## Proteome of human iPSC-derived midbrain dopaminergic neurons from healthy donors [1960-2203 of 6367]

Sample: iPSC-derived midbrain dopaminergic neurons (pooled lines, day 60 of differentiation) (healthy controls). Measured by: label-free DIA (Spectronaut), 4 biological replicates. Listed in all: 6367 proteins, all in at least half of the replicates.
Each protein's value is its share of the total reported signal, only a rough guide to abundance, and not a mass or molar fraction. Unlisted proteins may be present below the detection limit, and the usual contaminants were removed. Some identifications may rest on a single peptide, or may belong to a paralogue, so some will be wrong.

| Rank | Gene name | Name | Share (ppm) |
| --- | --- | --- | --- |
| 1960 | DYNLT1 | Dynein light chain Tctex-type 1 | 80 |
| 1961 | TAX1BP3 | Tax1-binding protein 3 | 80 |
| 1962 | RPA3 | Replication protein A 14 kDa subunit | 80 |
| 1963 | USP47 | Ubiquitin carboxyl-terminal hydrolase 47 | 80 |
| 1964 | SYNJ2BP | Synaptojanin-2-binding protein | 80 |
| 1965 | MRPS17 | Small ribosomal subunit protein uS17m | 80 |
| 1966 | ATP13A1 | Endoplasmic reticulum transmembrane helix translocase | 80 |
| 1967 | EPN1 | Epsin-1 | 80 |
| 1968 | PICALM | Phosphatidylinositol-binding clathrin assembly protein | 80 |
| 1969 | RPA2 | Replication protein A 32 kDa subunit | 79 |
| 1970 | HSPB6 | Heat shock protein beta-6 | 79 |
| 1971 | SH3PXD2B | SH3 and PX domain-containing protein 2B | 79 |
| 1972 | TOM1 | Target of Myb1 membrane trafficking protein | 79 |
| 1973 | UPF1 | Regulator of nonsense transcripts 1 | 79 |
| 1974 | NUMBL | Numb-like protein | 79 |
| 1975 | HUWE1 | E3 ubiquitin-protein ligase HUWE1 | 79 |
| 1976 | MMUT | Methylmalonyl-CoA mutase, mitochondrial | 79 |
| 1977 | TAC1 | Protachykinin-1 | 79 |
| 1978 | NRXN1 | Neurexin-1 | 79 |
| 1979 | FSD1 | Fibronectin type III and SPRY domain-containing protein 1 | 79 |
| 1980 | EIF3K | Eukaryotic translation initiation factor 3 subunit K | 79 |
| 1981 | ASS1 | Argininosuccinate synthase | 79 |
| 1982 | NDUFB9 | NADH dehydrogenase [ubiquinone] 1 beta subcomplex subunit 9 | 79 |
| 1983 | BAIAP2 | BAR/IMD domain-containing adapter protein 2 | 79 |
| 1984 | PLP2 | Proteolipid protein 2 | 79 |
| 1985 | KGD4 | Alpha-ketoglutarate dehydrogenase component 4 | 79 |
| 1986 | LSM8 | U6 snRNA-associated Sm-like protein LSm8 | 79 |
| 1987 | NTM | Neurotrimin | 79 |
| 1988 | EDC4 | Enhancer of mRNA-decapping protein 4 | 79 |
| 1989 | PDCD10 | Programmed cell death protein 10 | 79 |
| 1990 | SORBS2 | Sorbin and SH3 domain-containing protein 2 | 79 |
| 1991 | PGAP1 | GPI inositol-deacylase | 78 |
| 1992 | PPM1D | Protein phosphatase 1D | 78 |
| 1993 | CHCHD3 | MICOS complex subunit MIC19 | 78 |
| 1994 | HMGCL | Hydroxymethylglutaryl-CoA lyase, mitochondrial | 78 |
| 1995 | CLPTM1 | Putative lipid scramblase CLPTM1 | 78 |
| 1996 | ARFGAP1 | ADP-ribosylation factor GTPase-activating protein 1 | 78 |
| 1997 | RTL1 | Retrotransposon-like protein 1 | 78 |
| 1998 | TWF1 | Twinfilin-1 | 78 |
| 1999 | CBX5 | Chromobox protein homolog 5 | 78 |
| 2000 | GPD1L | Glycerol-3-phosphate dehydrogenase 1-like protein | 78 |
| 2001 | RBBP9 | Serine hydrolase RBBP9 | 78 |
| 2002 | PPP2CB | Serine/threonine-protein phosphatase 2A catalytic subunit beta isoform | 78 |
| 2003 | VSNL1 | Visinin-like protein 1 | 78 |
| 2004 | AIP | AH receptor-interacting protein | 77 |
| 2005 | CSPG4 | Chondroitin sulfate proteoglycan 4 | 77 |
| 2006 | EXOC8 | Exocyst complex component 8 | 77 |
| 2007 | HDHD5 | Haloacid dehalogenase-like hydrolase domain-containing 5 | 77 |
| 2008 | ALYREF | THO complex subunit 4 | 77 |
| 2009 | RANBP10 | Ran-binding protein 10 | 77 |
| 2010 | SRSF5 | Serine/arginine-rich splicing factor 5 | 77 |
| 2011 | CHP1 | Calcineurin B homologous protein 1 | 77 |
| 2012 | HEBP1 | Heme-binding protein 1 | 77 |
| 2013 | TMX4 | Thioredoxin-related transmembrane protein 4 | 77 |
| 2014 | PLPPR1 | Phospholipid phosphatase-related protein type 1 | 77 |
| 2015 | NCS1 | Neuronal calcium sensor 1 | 77 |
| 2016 | DFFA | DNA fragmentation factor subunit alpha | 77 |
| 2017 | RPL32 | Large ribosomal subunit protein eL32 | 77 |
| 2018 | PPM1A | Protein phosphatase 1A | 77 |
| 2019 | OCRL | Inositol polyphosphate 5-phosphatase OCRL | 76 |
| 2020 | UFL1 | E3 UFM1-protein ligase 1 | 76 |
| 2021 | ARFIP1 | Arfaptin-1 | 76 |
| 2022 | PPCS | Phosphopantothenate--cysteine ligase | 76 |
| 2023 | CAPG | Macrophage-capping protein | 76 |
| 2024 | NUP93 | Nuclear pore complex protein Nup93 | 76 |
| 2025 | CAP2 | Adenylyl cyclase-associated protein 2 | 76 |
| 2026 | STK39 | STE20/SPS1-related proline-alanine-rich protein kinase | 76 |
| 2027 | RAB9B | Ras-related protein Rab-9B | 76 |
| 2028 | DHCR24 | Delta(24)-sterol reductase | 76 |
| 2029 | H3-7 | Histone H3-7 | 76 |
| 2030 | AFDN | Afadin | 76 |
| 2031 | GPC2 | Glypican-2 | 76 |
| 2032 | CLASP2 | CLIP-associating protein 2 | 76 |
| 2033 | GAPVD1 | GTPase-activating protein and VPS9 domain-containing protein 1 | 76 |
| 2034 | SRRM2 | Serine/arginine repetitive matrix protein 2 | 76 |
| 2035 | BACC1 | BPTF-associated chromatin complex component 1 | 76 |
| 2036 | FNDC3A | Fibronectin type-III domain-containing protein 3A | 76 |
| 2037 | RECQL | ATP-dependent DNA helicase Q1 | 75 |
| 2038 | LANCL2 | LanC-like protein 2 | 75 |
| 2039 | TIMM10 | Mitochondrial import inner membrane translocase subunit Tim10 | 75 |
| 2040 | SNU13 | NHP2-like protein 1 | 75 |
| 2041 | ECPAS | Proteasome adapter and scaffold protein ECM29 | 75 |
| 2042 | NDUFA9 | NADH dehydrogenase [ubiquinone] 1 alpha subcomplex subunit 9, mitochondrial | 75 |
| 2043 | CTSH | Pro-cathepsin H | 75 |
| 2044 | AP3M1 | AP-3 complex subunit mu-1 | 75 |
| 2045 | ABHD11 | sn-1-specific diacylglycerol lipase ABHD11 | 75 |
| 2046 | VASN | Vasorin | 75 |
| 2047 | SFRP1 | Secreted frizzled-related protein 1 | 75 |
| 2048 | M6PR | Cation-dependent mannose-6-phosphate receptor | 75 |
| 2049 | HSPA6 | Heat shock 70 kDa protein 6 | 75 |
| 2050 | TSPO | Translocator protein | 75 |
| 2051 | RAB12 | Ras-related protein Rab-12 | 74 |
| 2052 | TRMT10C | tRNA methyltransferase 10 homolog C | 74 |
| 2053 | REEP1 | Receptor expression-enhancing protein 1 | 74 |
| 2054 | SNX8 | Sorting nexin-8 | 74 |
| 2055 | TOM1L2 | TOM1-like protein 2 | 74 |
| 2056 | AP3S1 | AP-3 complex subunit sigma-1 | 74 |
| 2057 | NUDCD3 | NudC domain-containing protein 3 | 74 |
| 2058 | MMS19 | MMS19 nucleotide excision repair protein homolog | 74 |
| 2059 | SNX9 | Sorting nexin-9 | 74 |
| 2060 | TMED3 | Transmembrane emp24 domain-containing protein 3 | 74 |
| 2061 | TMEM163 | Transmembrane protein 163 | 74 |
| 2062 | GMPPB | Mannose-1-phosphate guanylyltransferase catalytic subunit beta | 74 |
| 2063 | TMEM33 | Transmembrane protein 33 | 74 |
| 2064 | SERINC1 | Serine incorporator 1 | 74 |
| 2065 | VPS4A | Vacuolar protein sorting-associated protein 4A | 74 |
| 2066 | PDE12 | 2',5'-phosphodiesterase 12 | 73 |
| 2067 | RTN4IP1 | NAD(P)H oxidoreductase RTN4IP1, mitochondrial | 73 |
| 2068 | PYCR2 | Pyrroline-5-carboxylate reductase 2 | 73 |
| 2069 | LCMT1 | Leucine carboxyl methyltransferase 1 | 73 |
| 2070 | UROD | Uroporphyrinogen decarboxylase | 73 |
| 2071 | ATG4B | Cysteine protease ATG4B | 73 |
| 2072 | REEP2 | Receptor expression-enhancing protein 2 | 73 |
| 2073 | NEDD4L | E3 ubiquitin-protein ligase NEDD4-like | 73 |
| 2074 | BACE1 | Beta-secretase 1 | 73 |
| 2075 | EIF2B1 | Translation initiation factor eIF2B subunit alpha | 73 |
| 2076 | PPIL3 | Peptidyl-prolyl cis-trans isomerase-like 3 | 73 |
| 2077 | MYO18A | Unconventional myosin-XVIIIa | 73 |
| 2078 | NT5DC2 | 5'-nucleotidase domain-containing protein 2 | 73 |
| 2079 | PDLIM4 | PDZ and LIM domain protein 4 | 72 |
| 2080 | RABGGTA | Geranylgeranyl transferase type-2 subunit alpha | 72 |
| 2081 | GBF1 | Golgi-specific brefeldin A-resistance guanine nucleotide exchange factor 1 | 72 |
| 2082 | UBA5 | Ubiquitin-like modifier-activating enzyme 5 | 72 |
| 2083 | GTF2I | General transcription factor II-I | 72 |
| 2084 | LSM14A | Protein LSM14 homolog A | 72 |
| 2085 | RFK | Riboflavin kinase | 72 |
| 2086 | SPNS1 | Protein spinster homolog 1 | 72 |
| 2087 | RBM3 | RNA-binding protein 3 | 72 |
| 2088 | GAMT | Guanidinoacetate N-methyltransferase | 72 |
| 2089 | BDNF | Neurotrophic factor BDNF precursor form | 72 |
| 2090 | TBC1D24 | TBC1 domain family member 24 | 72 |
| 2091 | ACAP1 | Arf-GAP with coiled-coil, ANK repeat and PH domain-containing protein 1 | 72 |
| 2092 | UBE2D2 | Ubiquitin-conjugating enzyme E2 D2 | 72 |
| 2093 | FAM136A | Protein FAM136A | 72 |
| 2094 | MAP1S | Microtubule-associated protein 1S | 72 |
| 2095 | NSG2 | Neuronal vesicle trafficking-associated protein 2 | 72 |
| 2096 | SDHD | Succinate dehydrogenase [ubiquinone] cytochrome b small subunit, mitochondrial | 72 |
| 2097 | RRAS | Ras-related protein R-Ras | 72 |
| 2098 | POFUT1 | GDP-fucose protein O-fucosyltransferase 1 | 72 |
| 2099 | MAGED2 | Melanoma-associated antigen D2 | 72 |
| 2100 | PMM2 | Phosphomannomutase 2 | 71 |
| 2101 | S100B | Protein S100-B | 71 |
| 2102 | PEX11B | Peroxisomal membrane protein 11B | 71 |
| 2103 | BPNT2 | Golgi-resident adenosine 3',5'-bisphosphate 3'-phosphatase | 71 |
| 2104 | FKBP11 | Peptidyl-prolyl cis-trans isomerase FKBP11 | 71 |
| 2105 | FLOT1 | Flotillin-1 | 71 |
| 2106 | SRRT | Serrate RNA effector molecule homolog | 71 |
| 2107 | DCTPP1 | dCTP pyrophosphatase 1 | 71 |
| 2108 | MTDH | Protein LYRIC | 71 |
| 2109 | UFC1 | Ubiquitin-fold modifier-conjugating enzyme 1 | 71 |
| 2110 | SLC39A7 | Zinc transporter SLC39A7 | 71 |
| 2111 | NDUFS4 | NADH dehydrogenase [ubiquinone] iron-sulfur protein 4, mitochondrial | 71 |
| 2112 | DCAKD | Dephospho-CoA kinase domain-containing protein | 71 |
| 2113 | RPS27L | Ribosomal protein eS27-like | 71 |
| 2114 | SPTBN2 | Spectrin beta chain, non-erythrocytic 2 | 71 |
| 2115 | GOSR2 | Golgi SNAP receptor complex member 2 | 71 |
| 2116 | RPS24 | Small ribosomal subunit protein eS24 | 71 |
| 2117 | RBBP7 | Histone-binding protein RBBP7 | 71 |
| 2118 | UBLCP1 | Ubiquitin-like domain-containing CTD phosphatase 1 | 70 |
| 2119 | HID1 | Protein HID1 | 70 |
| 2120 | SLC25A32 | Solute carrier family 25 member 32 | 70 |
| 2121 | ACYP2 | Acylphosphatase-2 | 70 |
| 2122 | MPC1 | Mitochondrial pyruvate carrier 1 | 70 |
| 2123 | RBM12 | RNA-binding protein 12 | 70 |
| 2124 | NDUFB4 | NADH dehydrogenase [ubiquinone] 1 beta subcomplex subunit 4 | 70 |
| 2125 | PDIA5 | Protein disulfide-isomerase A5 | 70 |
| 2126 | VPS28 | Vacuolar protein sorting-associated protein 28 homolog | 70 |
| 2127 | IGSF8 | Immunoglobulin superfamily member 8 | 70 |
| 2128 | HPCAL1 | Hippocalcin-like protein 1 | 70 |
| 2129 | EMILIN1 | EMILIN-1 | 70 |
| 2130 | IDE | Insulin-degrading enzyme | 70 |
| 2131 | GUSB | Beta-glucuronidase | 70 |
| 2132 | NUP62 | Nuclear pore glycoprotein p62 | 69 |
| 2133 | DIRAS1 | GTP-binding protein Di-Ras1 | 69 |
| 2134 | CD99L2 | CD99 antigen-like protein 2 | 69 |
| 2135 | GCN1 | Stalled ribosome sensor GCN1 | 69 |
| 2136 | ADK | Adenosine kinase | 69 |
| 2137 | UBL4A | Ubiquitin-like protein 4A | 69 |
| 2138 | SLC39A10 | Zinc transporter ZIP10 | 69 |
| 2139 | SF3B6 | Splicing factor 3B subunit 6 | 69 |
| 2140 | PON2 | Serum paraoxonase/arylesterase 2 | 69 |
| 2141 | CCDC6 | Coiled-coil domain-containing protein 6 | 69 |
| 2142 | SGTB | Small glutamine-rich tetratricopeptide repeat-containing protein beta | 69 |
| 2143 | SEPHS1 | Selenide, water dikinase 1 | 69 |
| 2144 | AP1S1 | AP-1 complex subunit sigma-1A | 69 |
| 2145 | TST | Thiosulfate sulfurtransferase | 69 |
| 2146 | CHORDC1 | Cysteine and histidine-rich domain-containing protein 1 | 69 |
| 2147 | OXR1 | Oxidation resistance protein 1 | 69 |
| 2148 | NDUFAF2 | NADH dehydrogenase [ubiquinone] 1 alpha subcomplex assembly factor 2 | 69 |
| 2149 | GALE | UDP-glucose 4-epimerase | 68 |
| 2150 | BPNT1 | 3'(2'),5'-bisphosphate nucleotidase 1 | 68 |
| 2151 | SLC2A13 | Proton myo-inositol cotransporter | 68 |
| 2152 | ATCAY | Caytaxin | 68 |
| 2153 | DCUN1D1 | DCN1-like protein 1 | 68 |
| 2154 | GOLGA3 | Golgin subfamily A member 3 | 68 |
| 2155 | FSD1L | FSD1-like protein | 68 |
| 2156 | C11orf54 | Ester hydrolase C11orf54 | 68 |
| 2157 | CRYL1 | Lambda-crystallin homolog | 68 |
| 2158 | DRG1 | Developmentally-regulated GTP-binding protein 1 | 68 |
| 2159 | AGPAT1 | 1-acyl-sn-glycerol-3-phosphate acyltransferase alpha | 68 |
| 2160 | OPTN | Optineurin | 68 |
| 2161 | TMEM14C | Transmembrane protein 14C | 68 |
| 2162 | TRAPPC4 | Trafficking protein particle complex subunit 4 | 68 |
| 2163 | MAT2B | Methionine adenosyltransferase 2 subunit beta | 68 |
| 2164 | MRPS22 | Small ribosomal subunit protein mS22 | 68 |
| 2165 | CBX1 | Chromobox protein homolog 1 | 68 |
| 2166 | CDK3 | Cyclin-dependent kinase 3 | 68 |
| 2167 | MICOS13 | MICOS complex subunit MIC13 | 68 |
| 2168 | ATXN2L | Ataxin-2-like protein | 68 |
| 2169 | PPP2R5B | Serine/threonine-protein phosphatase 2A 56 kDa regulatory subunit beta isoform | 67 |
| 2170 | MIA3 | Transport and Golgi organization protein 1 homolog | 67 |
| 2171 | COMT | Catechol O-methyltransferase | 67 |
| 2172 | HNRNPLL | Heterogeneous nuclear ribonucleoprotein L-like | 67 |
| 2173 | NME3 | Nucleoside diphosphate kinase 3 | 67 |
| 2174 | OCIAD2 | OCIA domain-containing protein 2 | 67 |
| 2175 | PLCG1 | 1-phosphatidylinositol 4,5-bisphosphate phosphodiesterase gamma-1 | 67 |
| 2176 | RPS15 | Small ribosomal subunit protein uS19 | 67 |
| 2177 | TBC1D13 | TBC1 domain family member 13 | 67 |
| 2178 | PIGT | GPI-anchor transamidase component PIGT | 67 |
| 2179 | MPC2 | Mitochondrial pyruvate carrier 2 | 67 |
| 2180 | APLP2 | Amyloid beta precursor like protein 2 | 67 |
| 2181 | TNKS1BP1 | 182 kDa tankyrase-1-binding protein | 67 |
| 2182 | ZMPSTE24 | CAAX prenyl protease 1 homolog | 67 |
| 2183 | POLR2H | DNA-directed RNA polymerases I, II, and III subunit RPABC3 | 67 |
| 2184 | RHOG | Rho-related GTP-binding protein RhoG | 67 |
| 2185 | PENK | Proenkephalin-A | 67 |
| 2186 | MYLK | Myosin light chain kinase, smooth muscle | 67 |
| 2187 | CACNA2D2 | Voltage-dependent calcium channel subunit alpha-2/delta-2 | 67 |
| 2188 | AGR2 | Anterior gradient protein 2 homolog | 67 |
| 2189 | ATP1A2 | Sodium/potassium-transporting ATPase subunit alpha-2 | 67 |
| 2190 | PDE3A | cGMP-inhibited 3',5'-cyclic phosphodiesterase 3A | 67 |
| 2191 | NADK2 | NAD kinase 2, mitochondrial | 67 |
| 2192 | MTOR | Serine/threonine-protein kinase mTOR | 67 |
| 2193 | TMEFF1 | Tomoregulin-1 | 67 |
| 2194 | PIP4P1 | Type 1 phosphatidylinositol 4,5-bisphosphate 4-phosphatase | 67 |
| 2195 | RAD23A | UV excision repair protein RAD23 homolog A | 67 |
| 2196 | SYN2 | Synapsin-2 | 67 |
| 2197 | APPL1 | DCC-interacting protein 13-alpha | 67 |
| 2198 | SQSTM1 | Sequestosome-1 | 67 |
| 2199 | EFHD2 | EF-hand domain-containing protein D2 | 67 |
| 2200 | TCEA1 | Transcription elongation factor A protein 1 | 66 |
| 2201 | PPM1E | Protein phosphatase 1E | 66 |
| 2202 | CERS1 | Ceramide synthase 1 | 66 |
| 2203 | PHF5A | PHD finger-like domain-containing protein 5A | 66 |